== SNAP23 Synaptosomal-associated protein in Sus scrofa ==

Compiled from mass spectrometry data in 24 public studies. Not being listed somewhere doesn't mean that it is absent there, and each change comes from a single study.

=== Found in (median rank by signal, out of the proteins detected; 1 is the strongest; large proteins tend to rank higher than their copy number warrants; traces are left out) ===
- anterior pituitary cells — no. 390 of 6400 (1 study)
- cecum — no. 620 of 3500 (1 study)
- lung — no. 780 of 4600 (1 study)
- glomerulus — no. 500 of 1400 (1 study)
- bladder urothelium — no. 320 of 490 (1 study)
- skeletal muscle — no. 420 of 780 (1 study)
- proximal colon — no. 890 of 3500 (1 study)
- pancreatic ductal organoids — no. 1500 of 8300 (1 study)
- sperm — no. 720 of 1700 (1 study)
- jejunum — no. 1000 of 3500 (1 study)
- sperm — no. 760 of 1800 (1 study)
- duodenum — no. 1200 of 3500 (1 study)
- distal colon — no. 1100 of 3200 (1 study)
- stomach pylorus — no. 1200 of 3000 (1 study)
- lung lower lobe — no. 1300 of 3200 (1 study)
- lung — no. 1500 of 4200 (2 studies, 1400 to 1600)
- liver — no. 1700 of 5600 (1 study)
- longissimus dorsi muscle — no. 1700 of 5100 (1 study)
- endometrium — no. 1700 of 5100 (1 study)
- airway leukocytes — no. 1200 of 2400 (1 study)
- lung upper lobe — no. 1300 of 2900 (1 study)
- heart left ventricle — no. 1500 of 3500 (1 study)
- pancreas — no. 2200 of 6500 (2 studies, 1100 to 3300)
- kidney — no. 1600 of 3300 (1 study)
- left ventricle — no. 2000 of 5000 (1 study)
- right ventricle — no. 2000 of 5000 (1 study)
- left atrium — no. 2100 of 5200 (1 study)
- right atrium — no. 2100 of 5200 (1 study)
- ileum — no. 1700 of 3300 (1 study)
- caudate nucleus — no. 3400 of 5100 (1 study)

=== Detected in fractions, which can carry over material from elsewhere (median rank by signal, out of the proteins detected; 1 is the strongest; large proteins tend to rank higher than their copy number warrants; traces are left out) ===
- gastric parietal cells, tubulovesicles — no. 140 of 2400 (1 study)
- seminal plasma, extracellular vesicles — no. 130 of 1400 (2 studies, 120 to 140)
- gastric parietal cells, stimulation-associated vesicles — no. 260 of 2400 (1 study)